# Smarcd3 (SWI/SNF-related matrix-associated actin-dependent regulator of chromatin subfamily D member 3) in Mus musculus

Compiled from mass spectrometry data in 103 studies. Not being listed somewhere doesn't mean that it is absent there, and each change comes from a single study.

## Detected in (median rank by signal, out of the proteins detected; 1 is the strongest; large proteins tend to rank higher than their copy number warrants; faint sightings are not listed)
  neocortex  rank 1200 of 5100 (1 study)
  embryonic cerebral cortex  rank 1700 of 6200 (2 studies, 1600 to 1800)
  primary myoblasts  rank 1600 of 5000 (2 studies, 1500 to 1700)
  cortical neurons (Mus musculus with West Nile virus)  rank 1700 of 4800 (1 study)
  thymus  rank 2300 of 7900 (2 studies, 1800 to 2700)
  neural progenitor cells  rank 1800 of 4600 (2 studies, 1200 to 2400)
  primary neurons  rank 2600 of 9200 (1 study)
  thoracic aorta  rank 2400 of 7900 (1 study)
  glomerulus  rank 2400 of 7400 (2 studies, 1300 to 3500)
  forebrain excitatory neurons  rank 1900 of 4700 (1 study)
  C2C12 cells  rank 2500 of 7200 (1 study)
  cardiac outflow tract  rank 2300 of 6200 (1 study)
  embryo head  rank 2600 of 7400 (1 study)
  mIMCD3 cells  rank 2200 of 5400 (1 study)
  heart  rank 2300 of 5900 (3 studies, 2000 to 4400)
  mesangial cells  rank 1900 of 3500 (1 study)
  muscle stem cells  rank 2500 of 5900 (2 studies)
  soleus muscle  rank 2300 of 4800 (1 study)
  cortical cultures (Mus musculus with Human alphaherpesvirus 1)  rank 2100 of 4100 (1 study)
  cortical neurons  rank 2600 of 5800 (6 studies, 1300 to 4400)
  embryonic stem cells  rank 2700 of 6100 (3 studies, 2200 to 3400)
  neural stem cells  rank 2900 of 6500 (2 studies, 2600 to 3200)
  striatum  rank 2700 of 5100 (3 studies, 2200 to 4900)
  pancreatic epithelial cells  rank 2800 of 5400 (1 study)
  cortical cultures  rank 2500 of 4200 (1 study)
  MEF cells  rank 2800 of 5100 (1 study)
  Th2 cells  rank 3400 of 7100 (1 study)
  podocytes  rank 3400 of 7400 (1 study)
  anterior presomitic mesoderm  rank 3500 of 7500 (1 study)
  spinal cord stem cell cultures  rank 3600 of 7700 (1 study)
  testis  rank 3500 of 7200 (1 study)
  midbrain  rank 2900 of 5100 (1 study)
  astrocytes  rank 3200 of 6100 (1 study)
  GT1-7 cells  rank 2700 of 4200 (1 study)
  somites  rank 3700 of 7500 (1 study)
  cytotoxic T cells  rank 3100 of 5000 (1 study)
  hippocampal neurons  rank 3800 of 7300 (2 studies, 3600 to 4000)
  NIH-3T3 cells  rank 3600 of 6200 (2 studies, 2900 to 4200)
  colon  rank 4400 of 9400 (2 studies, 3900 to 4900)
  retina  rank 3500 of 5800 (1 study)
  small cell lung cancer cells  rank 3500 of 5700 (1 study)
  embryonic fibroblasts  rank 3800 of 6700 (9 studies, middle half 3600 to 4200)
  pluripotent stem cells  rank 3900 of 7000 (1 study)
  spinal cord neural stem cells  rank 3500 of 5400 (1 study)
  brain  rank 4200 of 7600 (8 studies, middle half 3400 to 4800)
  hypothalamus  rank 4100 of 7100 (3 studies, 3200 to 5000)
  cortex  rank 4000 of 6700 (1 study)
  hippocampus  rank 4200 of 7300 (5 studies, 3900 to 5500)
  iKras PDAC cells  rank 3600 of 5100 (1 study)
  lung fibroblasts  rank 4300 of 7100 (1 study)
  glomeruli  rank 5100 of 9700 (1 study)
  cerebellum  rank 4200 of 6600 (3 studies, 3400 to 4500)
  pancreatic cancer cells  rank 4400 of 7100 (1 study)
  forebrain  rank 4700 of 7600 (1 study)
  kidney glomerulus  rank 5100 of 8800 (1 study)
  posterior presomitic mesoderm  rank 4900 of 7400 (1 study)
  B16-F10 cells  rank 5000 of 7400 (1 study)
  lung  rank 5400 of 8800 (2 studies, 5400 to 5500)
  fibroblasts  rank 5400 of 7900 (1 study)
  ovary  rank 5500 of 7900 (1 study)

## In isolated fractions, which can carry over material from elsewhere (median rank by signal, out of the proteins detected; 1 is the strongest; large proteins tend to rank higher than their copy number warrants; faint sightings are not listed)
  embryonic fibroblasts, chromatin gradient fraction 2  rank 210 of 1900 (1 study)
  C2C12 cells, nucleus  rank 400 of 5800 (1 study)
  forebrain excitatory neurons, nucleus  rank 520 of 2100 (1 study)
  brain, pericentric heterochromatin  rank 840 of 2800 (1 study)
  pluripotent stem cells, chromatin  rank 1500 of 5600 (1 study)

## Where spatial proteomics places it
  nucleus, including nuclear pore complex  cortical neurons

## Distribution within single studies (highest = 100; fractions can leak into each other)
  mesangial cells 100, podocytes 37
  fractions of neural stem cells: nucleus 100, whole 14, cytosol 2
  anterior presomitic mesoderm 100, somites 80, posterior presomitic mesoderm 34

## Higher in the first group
  tirapazamine-resistant subline (kept in 5 µM tirapazamine) vs parental line — mouse MH22a hepatoma cells — 1.6x (n=3)

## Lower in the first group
  4 weeks vs 1 week of age — brain of C57BL/6J mice — 2.5x (n=9)
  CYLD-deficient vs wild-type, day 4 of reprogramming — mouse embryonic fibroblasts and early iPSC colonies during reprogramming with Yamanaka factors — 2.9x (n=3)
  day 3 vs day 0 of reprogramming, CYLD-deficient — mouse embryonic fibroblasts and early iPSC colonies during reprogramming with Yamanaka factors — 1.9x (n=3)
  48 h of epiblast-like cell induction vs untreated — mouse embryonic stem cells (E14TG2a) differentiated towards epiblast-like cells — quantified only in 0 min (n=4)
  72 h of epiblast-like cell induction vs untreated — mouse embryonic stem cells (E14TG2a) differentiated towards epiblast-like cells — quantified only in 0 min (n=4)
  4 weeks vs 1 week of age — kidney of C57BL/6J mice — 2.1x (n=10)

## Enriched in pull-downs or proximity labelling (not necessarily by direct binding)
  anti-MYT1L pull-down vs IgG control, in wild-type mice — immunoprecipitates from brain hemispheres of newborn (P0) mice — 2.4x (n=3)
  anti-MYT1L pull-down vs IgG control, in homozygous Myt1l mutant mice — immunoprecipitates from brain hemispheres of newborn (P0) mice — 3.1x (n=3)
  anti-GR pull-down vs IgG pull-down, in wild-type cells — anti-GR ChIP pull-downs from mouse embryonic fibroblasts — quantified only in wild-type GR (n=3)
  EdU pulse-chase (2 h) vs DMSO control with 2 h chase — streptavidin pull-downs of EdU-labelled DNA-bound proteins from murine polyomavirus-infected C57 mouse embryonic fibroblasts — quantified only in Chase EdU (n=5)
  anti-ARID1A pull-down vs rabbit IgG control — anti-ARID1A pull-downs from mouse embryonic stem cells vs anti-rabbit IgG pull-downs from mouse embryonic stem cells — quantified only in ARID1A IP (n=3)
  biotin-labelled p300 proximity pull-down vs no-biotin control — streptavidin pull-downs from mouse gastruloids expressing a p300 proximity-labelling fusion — 39x (n=3)
  BIN1 isoform 1-TurboID vs cytosolic TurboID proximity labeling — streptavidin pull-downs of TurboID-biotinylated proteins from mouse N2a neuroblastoma cells stably expressing TurboID, labelled with 50 µM biotin for 30 min — 8.3x (n=3)

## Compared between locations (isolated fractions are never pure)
  nucleus vs whole cell input — mouse neural stem cells — 7.5x higher (n=4)
  nucleus vs cytosol — mouse neural stem cells — 42x higher (n=4)
  posterior PSM vs anterior PSM — Mus musculus — 3x lower (n=3)